Phosphatidylinositol-5-phosphate 4-kinase, type II, gamma a (pip4k2ca), Danio rerio

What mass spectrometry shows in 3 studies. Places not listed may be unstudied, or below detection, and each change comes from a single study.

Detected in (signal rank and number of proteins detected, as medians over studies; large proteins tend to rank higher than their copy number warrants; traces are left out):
* ventricle [rank 1400 of 5000 (1 study)]
* atrium [rank 1600 of 5300 (1 study)]
* eye [rank 1200 of 2700 (1 study)]
* larva [rank 2600 of 6000 (1 study)]